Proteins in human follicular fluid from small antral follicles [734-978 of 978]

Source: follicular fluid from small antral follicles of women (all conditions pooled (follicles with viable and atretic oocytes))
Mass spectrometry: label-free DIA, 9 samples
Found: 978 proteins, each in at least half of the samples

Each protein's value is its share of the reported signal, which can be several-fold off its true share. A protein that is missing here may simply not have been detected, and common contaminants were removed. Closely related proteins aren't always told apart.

rank,gene name,abundance (ppm)
734,VPS35,4
735,HNRNPF,4
736,PHEX,4
737,ISYNA1,3.9
738,PSMD2,3.9
739,MAT2B,3.9
740,NID1,3.9
741,NAXE,3.9
742,MARCKSL1,3.9
743,ARF4,3.9
744,EIF4H,3.8
745,RPS9,3.8
746,SRSF1,3.8
747,ADAMTSL4,3.8
748,RPS19,3.8
749,TXNDC17,3.8
750,RPL35A,3.8
751,NARS1,3.8
752,PXDN,3.8
753,LANCL1,3.8
754,NUCB1,3.7
755,ARL3,3.7
756,RPS10,3.7
757,CLEC11A,3.7
758,ACO1,3.7
759,GASK1B,3.6
760,NPTX2,3.6
761,PFKL,3.6
762,CAP1,3.5
763,ATIC,3.5
764,ANPEP,3.5
765,PAFAH1B2,3.5
766,CRP,3.5
767,CAT,3.4
768,PARP1,3.4
769,ENPP2,3.4
770,MAGED2,3.4
771,PLS1,3.4
772,PDIA6,3.4
773,RBBP4,3.4
774,COL12A1,3.3
775,KARS1,3.3
776,HMGB2,3.3
777,NPEPPS,3.3
778,G6PD,3.3
779,ANXA2,3.3
780,PABPC1,3.3
781,IARS1,3.2
782,RAB2A,3.2
783,SERBP1,3.2
784,PHPT1,3.2
785,LAMB1,3.1
786,FDXR,3.1
787,PEBP4,3.1
788,GNPDA1,3.1
789,PSMD3,3.1
790,UBA2,3.1
791,LOXL2,3.1
792,MPST,3.1
793,OLA1,3
794,YBX1,3
795,CILP,3
796,IGF2R,3
797,ELAVL1,3
798,PDIA4,3
799,COPA,3
800,GNAI2,3
801,PPP2R2A,2.9
802,MFGE8,2.9
803,PSMD13,2.9
804,EIF3A,2.9
805,COPB2,2.8
806,FKBP4,2.8
807,RNPEP,2.8
808,MCAM,2.8
809,CORO1C,2.8
810,LTA4H,2.8
811,PSMD7,2.8
812,HMOX1,2.8
813,RALB,2.7
814,TP53I3,2.7
815,ARPC1A,2.7
816,GNPTG,2.7
817,FBLN5,2.7
818,NAGK,2.7
819,PLOD1,2.6
820,COL6A2,2.6
821,TUBB6,2.6
822,PTGFRN,2.6
823,ECM2,2.6
824,RPL35,2.6
825,ICAM1,2.5
826,SNRPD2,2.5
827,HPRT1,2.5
828,GGCT,2.5
829,HSPA9,2.5
830,RPL3,2.5
831,MCM5,2.5
832,EIF3F,2.4
833,NIT2,2.4
834,CDH1,2.4
835,PSMD11,2.4
836,LAP3,2.4
837,PRMT1,2.4
838,CPQ,2.4
839,LDLR,2.4
840,HARS1,2.4
841,ALDH16A1,2.3
842,MAPRE1,2.3
843,SMOC2,2.3
844,DDB1,2.3
845,TRIM28,2.3
846,CTNNB1,2.3
847,LCN2,2.2
848,MPO,2.2
849,NAP1L4,2.2
850,NEO1,2.2
851,RPS17,2.2
852,GOT1,2.2
853,MAPK1,2.1
854,IPO5,2.1
855,EIF3L,2.1
856,PAFAH1B3,2.1
857,CNN3,2.1
858,PSMC5,2.1
859,NUMA1,2
860,CAPN1,2
861,RAB6B,2
862,ATP6V1A,2
863,PYGB,2
864,MDH2,2
865,YWHAB,1.9
866,LAMB2,1.9
867,GSTM2,1.9
868,SARS1,1.9
869,S100A13,1.9
870,VNN1,1.9
871,DDX1,1.9
872,PSMC3,1.9
873,PTGR1,1.8
874,ISOC1,1.8
875,SEMA4B,1.8
876,RTCB,1.8
877,LRRC47,1.8
878,PSMD8,1.7
879,EIF4E,1.7
880,CMPK1,1.7
881,BUB3,1.7
882,USP5,1.7
883,FARSB,1.7
884,RPS13,1.7
885,EIF3E,1.7
886,PFDN6,1.7
887,TXNDC5,1.7
888,BDH2,1.6
889,PSMD6,1.6
890,DDX6,1.6
891,LAMA1,1.6
892,CMBL,1.6
893,RPL10,1.6
894,GPNMB,1.6
895,EIF2S1,1.6
896,SLC3A2,1.6
897,CYFIP1,1.5
898,RPL6,1.5
899,LSM6,1.5
900,ACOT7,1.5
901,PDCD4,1.4
902,CRHBP,1.4
903,PSMB2,1.4
904,CAPNS1,1.4
905,PDCD5,1.4
906,RPL24,1.4
907,COPB1,1.4
908,IPO7,1.4
909,H6PD,1.4
910,COPS4,1.3
911,G3BP1,1.3
912,SEPTIN9,1.3
913,PSMC2,1.3
914,MENT,1.3
915,AARS1,1.3
916,TLL2,1.3
917,DPP4,1.3
918,EIF6,1.3
919,DKK3,1.3
920,GOLM1,1.3
921,PPAT,1.2
922,PCDH18,1.2
923,XPO7,1.2
924,GSTT1,1.2
925,SARNP,1.2
926,TFG,1.2
927,LPA,1.2
928,IMPDH2,1.2
929,GOT2,1.2
930,ACSS2,1.2
931,B4GAT1,1.2
932,ARCN1,1.1
933,PTK7,1.1
934,CCAR2,1.1
935,TNPO1,1.1
936,GET3,1.1
937,SNX2,1.1
938,ACTN1,1.1
939,NDRG1,1
940,SF3B3,1
941,CILP2,1
942,COL5A1,0.97
943,ATP1A1,0.95
944,GRN,0.94
945,NUDC,0.93
946,HYOU1,0.91
947,DDX3X,0.88
948,DNM2/DNM1,0.87
949,CD59,0.86
950,TMPO,0.85
951,BLVRA,0.83
952,CNTN1,0.81
953,USP14,0.81
954,GFUS,0.8
955,LTBP2,0.75
956,PSMC4,0.74
957,GPC6,0.72
958,HNRNPUL2,0.69
959,SRM,0.68
960,TBCB,0.65
961,ALCAM,0.64
962,ABAT,0.64
963,LYPLA1,0.62
964,PSPH,0.6
965,ME2,0.57
966,BMP3,0.56
967,GLRX3,0.54
968,PRPF8,0.52
969,GART,0.52
970,EPRS1,0.52
971,NIT1,0.48
972,PSMD5,0.37
973,HNRNPUL1,0.36
974,OLFML1,0.34
975,EIF2S3,0.34
976,ANTXR2,0.25
977,SF3B1,0.24
978,EML4,0.19